# Heat shock factor protein 1 (HSF1) in Homo sapiens [Q00613] (entries 1 to 222 of 444)

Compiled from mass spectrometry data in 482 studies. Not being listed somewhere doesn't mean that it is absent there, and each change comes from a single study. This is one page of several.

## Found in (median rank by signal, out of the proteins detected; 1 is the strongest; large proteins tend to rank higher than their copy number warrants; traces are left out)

- vertebra bone marrow | no. 82 of 5400 (1 study)
- pelvis bone marrow | no. 100 of 5500 (1 study)
- 2-cell embryo | no. 1100 of 6100 (1 study)
- THP-1 macrophages (Homo sapiens with Vaccinia virus) | no. 1200 of 7200 (1 study)
- Flp-In 293 cells | no. 1300 of 7700 (1 study)
- germinal vesicle oocytes | no. 1200 of 6000 (1 study)
- iPSC-derived retinal pigment epithelium | no. 1500 of 7600 (1 study)
- ovarian tumor | no. 2000 of 8100 (2 studies, 1100 to 2900)
- mammary xenograft tumor (Homo sapiens with Mus musculus) | no. 2000 of 8100 (1 study)
- JJN-3 cells | no. 2100 of 8400 (1 study)
- head and neck squamous cell carcinoma tumor | no. 2300 of 9200 (1 study)
- SEM cells | no. 2200 of 8100 (1 study)
- Merkel cell carcinoma xenograft tumor (Homo sapiens with Mus musculus) | no. 2600 of 11000 (1 study)
- GP2d cells | no. 2000 of 6700 (1 study)
- prostate cancer cells | no. 1900 of 5800 (2 studies, 660 to 3200)
- MEG-01 cells | no. 2200 of 7300 (2 studies, 2000 to 2400)
- mammary epithelial and breast cancer cell lines | no. 1700 of 4300 (1 study)
- SK-BR-3 cells | no. 1900 of 5700 (2 studies, 1200 to 2700)
- glioma stem cells | no. 2400 of 8500 (2 studies, 750 to 4000)
- melanoma | no. 2300 of 7400 (2 studies, 2100 to 2600)
- mesangial cells | no. 2200 of 6800 (1 study)
- lung tumor | no. 2300 of 6800 (2 studies, 1100 to 3400)
- 1321N1 cells | no. 2900 of 11000 (1 study)
- synovial membrane | no. 2300 of 7000 (1 study)
- colon cancer cells | no. 2200 of 6100 (1 study)
- HCT-15 cells | no. 2200 of 5900 (2 studies, 1300 to 3000)
- MCF7 and T47D cells | no. 2400 of 7400 (1 study)
- LPS141 cells | no. 2300 of 6600 (1 study)
- OCI-Ly1 cells | no. 2500 of 7900 (1 study)
- PC-3 cells | no. 2400 of 7200 (6 studies, 1600 to 4100)
- SK-N-BE(2) cells | no. 2300 of 6600 (2 studies, 820 to 3800)
- breast tumor | no. 2000 of 4900 (3 studies, 2000 to 3700)
- Calu-3 cells (Homo sapiens with Severe acute respiratory syndrome coronavirus 2) | no. 2500 of 7400 (4 studies, 2200 to 4500)
- RKO cells | no. 2400 of 7000 (5 studies, 1200 to 4500)
- HCCLM3 cells | no. 2300 of 5800 (1 study)
- BT-549 cells | no. 2300 of 5900 (2 studies, 1200 to 3300)
- SaOS-2 cells | no. 2200 of 5400 (2 studies, 1100 to 3200)
- A375R cells | no. 2300 of 5600 (1 study)
- spleen | no. 1700 of 3200 (1 study)
- pancreatic cancer cell lines | no. 1800 of 3500 (1 study)
- SKM-1 cells | no. 2400 of 6000 (1 study)
- KM12C cells | no. 2500 of 6800 (1 study)
- NCI-H660 cells | no. 3000 of 9500 (1 study)
- KGN cells | no. 1800 of 3500 (1 study)
- KG-1 cells | no. 2400 of 6000 (1 study)
- LNCaP AI cells | no. 2500 of 6700 (1 study)
- MEL202 R625G-DEG cells | no. 2800 of 7900 (1 study)
- GSC456 glioblastoma stem cells | no. 2600 of 7000 (1 study)
- Kasumi-1 cells | no. 2100 of 4500 (3 studies, 2000 to 2800)
- giant cell tumor of bone cells | no. 2700 of 7000 (1 study)
- SIG-M5 cells | no. 2500 of 5800 (1 study)
- MM.1S cells | no. 2600 of 6400 (6 studies, 2200 to 3700)
- OCI cells | no. 1700 of 2600 (1 study)
- LP-1 cells | no. 2900 of 8100 (1 study)
- A1847 cells | no. 2200 of 4400 (1 study)
- OE33 cells | no. 2400 of 5500 (1 study)
- WaGa cells (Homo sapiens with Merkel cell polyomavirus) | no. 2100 of 4200 (1 study)
- RS4;11 cells | no. 2500 of 5800 (1 study)
- H1299 cells | no. 2900 of 7500 (2 studies, 2800 to 3000)
- KM12SM cells | no. 2700 of 6700 (1 study)
- HMy2.C1R cells | no. 2900 of 7700 (1 study)
- Hs 578T cells | no. 2500 of 5500 (1 study)
- K029A cells | no. 2600 of 6300 (1 study)
- EGI-1 cells | no. 2500 of 5800 (1 study)
- HFFF-TERT fibroblasts | no. 2500 of 5700 (1 study)
- OCI-AML3 cells | no. 2200 of 4300 (3 studies, 720 to 2600)
- U2OS cells | no. 2700 of 6500 (14 studies, middle half 2400 to 2900)
- lymphoma cell lines | no. 3200 of 9100 (1 study)
- HFFF-TERT fibroblasts (Homo sapiens with Vaccinia virus) | no. 2600 of 5800 (1 study)
- Ishikawa cells | no. 2800 of 6800 (1 study)
- D283 Med cells | no. 3400 of 9600 (1 study)
- tumor pericytes | no. 2600 of 5600 (1 study)
- EA.hy926 cells | no. 3100 of 7900 (2 studies, 2900 to 3200)
- Jurkat cells | no. 2800 of 6700 (12 studies, middle half 2500 to 3300)
- A549 cells (Homo sapiens with Simian adenovirus Y25 with Severe acute respiratory syndrome coronavirus 2) | no. 2800 of 6400 (1 study)
- NALM-6 cells | no. 3100 of 8100 (1 study)
- SNU-C5 cells (Homo sapiens with Escherichia coli) | no. 3400 of 9100 (1 study)
- cervical squamous cell carcinoma cells | no. 2800 of 6300 (1 study)
- SNU-C5 cells | no. 3200 of 8000 (1 study)
- osteosarcoma cells | no. 3000 of 7100 (1 study)
- PC-3 and PC-3M cells | no. 1800 of 2600 (1 study)
- Panc 10.05 cells | no. 2600 of 5500 (1 study)
- hTERT RPE-1 cells | no. 3200 of 7800 (2 studies, 2300 to 4000)
- MOLM-13 cells | no. 2700 of 5800 (3 studies, 1300 to 3600)
- MRC-5 cells | no. 2800 of 5900 (1 study)
- NCI-H1568 cells | no. 3000 of 7200 (1 study)
- H441 cells | no. 3200 of 7700 (2 studies, 2800 to 3500)
- adipose tissue mast cells | no. 2000 of 3000 (1 study)
- bone marrow mesenchymal stem cells | no. 3000 of 7100 (1 study)
- AML cells | no. 2700 of 5700 (3 studies, 2400 to 3500)
- DKFZ-BT40 cells | no. 2700 of 5600 (1 study)
- LS180 cells | no. 3800 of 11000 (1 study)
- HCT116 cells | no. 2900 of 6100 (22 studies, middle half 2700 to 3100)
- endothelial colony forming cells | no. 3300 of 8300 (1 study)
- BT-474 cells | no. 2800 of 5800 (4 studies, 1500 to 3400)
- neural stem cells | no. 3400 of 8400 (2 studies, 3000 to 3700)
- A375 cells | no. 2900 of 6200 (9 studies, middle half 2900 to 3100)
- HT-29 cells | no. 3400 of 8300 (4 studies, 2500 to 5000)
- THP-1 macrophages | no. 2800 of 5500 (5 studies, 1100 to 3600)
- LM3 cells | no. 2700 of 5300 (1 study)
- MV4-11 cells | no. 3100 of 6700 (5 studies, 1700 to 3400)
- SH-SY5Y cells | no. 3400 of 8400 (9 studies, middle half 3300 to 4200)
- MRC-5 cells (Homo sapiens with Simian adenovirus Y25 with Severe acute respiratory syndrome coronavirus 2) | no. 2900 of 5900 (1 study)
- T-ALL cells | no. 3300 of 7500 (1 study)
- T24 cells | no. 3300 of 7700 (2 studies, 3200 to 3500)
- LM2 cells | no. 3300 of 7400 (1 study)
- CD4+ CAR-T cells | no. 2700 of 5100 (1 study)
- EBC-1 cells | no. 2700 of 5000 (2 studies, 1800 to 3600)
- K562 cells | no. 3200 of 6900 (16 studies, middle half 2800 to 3400)
- PL-21 cells | no. 2900 of 5700 (1 study)
- A549-ACE2 cells (Homo sapiens with Severe acute respiratory syndrome coronavirus 2) | no. 3000 of 6000 (2 studies, 2500 to 3500)
- HAP1 cells | no. 3300 of 7200 (8 studies, middle half 2500 to 3600)
- SCC13 cells | no. 2600 of 4400 (1 study)
- MCF-7 cells | no. 3100 of 6400 (21 studies, middle half 2600 to 3600)
- A549 cells | no. 3300 of 7300 (14 studies, middle half 3100 to 3900)
- NCI-H1650 cells | no. 2300 of 3300 (1 study)
- hematopoietic stem cells | no. 2300 of 3500 (1 study)
- A549-ACE2 cells (Homo sapiens with Severe acute respiratory syndrome-related coronavirus) | no. 3000 of 5700 (1 study)
- THP-1 cells | no. 3100 of 6100 (10 studies, middle half 2200 to 3300)
- KCNR cells | no. 3700 of 8700 (1 study)
- OMM2.3 cells | no. 2300 of 3300 (1 study)
- T47D cells | no. 3000 of 5600 (5 studies, 1300 to 3700)
- iPSC-derived midbrain progenitor cells | no. 3300 of 6700 (1 study)
- DLD-1 cells | no. 3900 of 9300 (2 studies, 3100 to 4700)
- HEL92.1.7 cells | no. 3100 of 5800 (1 study)
- SW1990 cells | no. 3400 of 7000 (1 study)
- MCF10A cells | no. 3400 of 7200 (5 studies, 2600 to 4300)
- KMS-34 cells | no. 2800 of 4700 (1 study)
- HEK293T cells | no. 3400 of 7300 (15 studies, middle half 3100 to 4300)
- neurons | no. 3100 of 5800 (1 study)
- A-498 cells | no. 3500 of 7400 (1 study)
- Calu-3 cells | no. 3500 of 7400 (2 studies, 2300 to 4700)
- EOL-1 cells | no. 3100 of 5900 (1 study)
- OVCAR-8 cells | no. 3100 of 6000 (1 study)
- ML-2 cells | no. 3100 of 5800 (1 study)
- SK-MEL-28 cells | no. 4200 of 11000 (1 study)
- MIA PaCa-2 cells | no. 3300 of 6500 (6 studies, 2700 to 4200)
- dermal fibroblasts | no. 3100 of 5900 (3 studies, 2200 to 3500)
- MDA-MB-231 cells | no. 3200 of 6300 (16 studies, middle half 2800 to 3900)
- HaCaT cells | no. 3800 of 8400 (3 studies, 3000 to 4300)
- KG-1a cells | no. 3200 of 6000 (1 study)
- NCI-H929 cells | no. 3800 of 8500 (1 study)
- HL-60 cells | no. 2800 of 4800 (2 studies, 2200 to 3500)
- embryonic stem cells | no. 3900 of 9000 (3 studies, 3100 to 4800)
- lung adenocarcinoma cells | no. 3500 of 7100 (2 studies, 2000 to 5000)
- PLB-985 cells | no. 3200 of 5900 (1 study)
- SW1463 cells | no. 3900 of 8600 (1 study)
- MDA-MB-231-LM2 cells | no. 3100 of 5600 (1 study)
- lentoid bodies | no. 3900 of 8700 (1 study)
- A549-ACE2 cells | no. 3200 of 6000 (2 studies, 2900 to 3500)
- lung | no. 4100 of 9800 (2 studies, 3900 to 4400)
- leukemic stem/progenitor cells | no. 3700 of 7800 (1 study)
- colon | no. 2900 of 4800 (3 studies, 1700 to 4000)
- SiHa cells (Homo sapiens with Human papillomavirus type 16) | no. 2600 of 3900 (1 study)
- colorectal adenoma | no. 3000 of 5200 (2 studies, 2500 to 3600)
- patient-derived tumoroids | no. 3400 of 6600 (1 study)
- choroid plexus organoids | no. 3400 of 6300 (1 study)
- SK-MEL-2 cells | no. 3400 of 6600 (1 study)
- granulosa cells | no. 3200 of 5700 (1 study)
- OCI-AML5 cells | no. 3300 of 5900 (1 study)
- RC-K8 cells | no. 3800 of 7800 (1 study)
- bone marrow plasma cells | no. 3300 of 5900 (1 study)
- U937 cells | no. 3300 of 5800 (5 studies, 2100 to 4400)
- HUVEC-CS cells | no. 3300 of 5900 (1 study)
- neuroblastoma cells | no. 2600 of 3800 (1 study)
- SU.86.86 cells | no. 3800 of 7900 (1 study)
- gastric cancer cell lines | no. 3700 of 7500 (1 study)
- LNCaP cells | no. 3800 of 7700 (2 studies, 3500 to 4100)
- Mono-Mac-6 cells | no. 3300 of 6000 (1 study)
- ME-1 cells | no. 3300 of 5800 (1 study)
- BT-20 cells | no. 2700 of 4000 (1 study)
- double-positive cells | no. 3300 of 5800 (1 study)
- fibroblasts | no. 3300 of 5700 (2 studies, 2400 to 4100)
- OPM-2 cells | no. 3900 of 8100 (1 study)
- HLE-B3 cells | no. 3000 of 4600 (1 study)
- DAOY cells | no. 3700 of 7000 (1 study)
- PSN1 cells | no. 4100 of 8900 (1 study)
- MM6 cells | no. 3400 of 5900 (1 study)
- BeWo b30 cells | no. 2800 of 4000 (1 study)
- DKFZ-BT66 cells | no. 3300 of 5700 (1 study)
- UT-7 cells | no. 3400 of 5900 (1 study)
- SK-OV-3 cells | no. 3100 of 4800 (1 study)
- skin fibroblasts | no. 3300 of 5700 (3 studies, 2400 to 3700)
- colorectal cancer organoids | no. 3500 of 6400 (1 study)
- NCI-H2030 cells | no. 3500 of 6200 (1 study)
- iPSC-derived macrophages | no. 3800 of 7200 (2 studies, 3500 to 4000)
- pancreatic cancer cells | no. 3700 of 7000 (2 studies, 3600 to 3900)
- HT-1080 cells | no. 3600 of 6500 (2 studies, 2900 to 4300)
- PANC-1 cells | no. 3800 of 7200 (4 studies, 3000 to 4100)
- Ramos cells | no. 3600 of 6700 (2 studies, 2800 to 4500)
- HCC1937 cells | no. 2800 of 4100 (1 study)
- ERα-CALUX cells | no. 3100 of 4700 (1 study)
- skin tumor | no. 3600 of 6500 (1 study)
- LS1034 cells | no. 4000 of 7900 (1 study)
- NB4 cells | no. 3500 of 6000 (1 study)
- HEK293T cells (Homo sapiens with Severe acute respiratory syndrome coronavirus 2) | no. 3200 of 5200 (1 study)
- Mast97 cells | no. 4200 of 8700 (1 study)
- fibroblasts (Homo sapiens with Human betaherpesvirus 5) | no. 3700 of 6900 (1 study)
- KURAMOCHI cells | no. 3200 of 5100 (1 study)
- cholangiocytes | no. 3900 of 7500 (1 study)
- UM-UC-3 cells | no. 3200 of 5200 (1 study)
- SK-MEL-147 cells | no. 4000 of 8000 (1 study)
- H460 cells | no. 3700 of 6500 (1 study)
- IMR-90 cells | no. 3900 of 7500 (1 study)
- iPSC-derived cardiomyocytes | no. 4200 of 8600 (2 studies, 2400 to 6100)
- SUM159PT cells | no. 3400 of 5600 (3 studies, 3100 to 3600)
- mobilized peripheral blood CD34+ cells | no. 4200 of 8300 (1 study)
- 22Rv1 cells | no. 3800 of 6700 (3 studies, 2900 to 4700)
- TT cells | no. 4200 of 8100 (1 study)
- cancer-associated fibroblasts | no. 3800 of 6700 (2 studies, 3400 to 4200)
- MAST109 cells | no. 4300 of 8700 (1 study)
- coronary artery endothelial cells | no. 3200 of 4800 (2 studies)
- pericytes (Homo sapiens with Severe acute respiratory syndrome coronavirus 2) | no. 3800 of 6500 (1 study)
- SD-1 cells | no. 3500 of 5700 (1 study)
- ARPE-19 cells | no. 4300 of 8300 (1 study)
- BLM cells | no. 4100 of 7700 (1 study)
- dermal microvascular endothelial cells | no. 3900 of 6700 (2 studies, 3500 to 4200)
- cultured breast cell line | no. 3900 of 6900 (1 study)
- articular chondrocytes | no. 4000 of 7200 (1 study)
- AC16 cells | no. 3800 of 6500 (2 studies, 3700 to 3900)
- memory T cells | no. 3500 of 5500 (1 study)
- glioblastoma cells | no. 4400 of 8700 (2 studies, 3800 to 5100)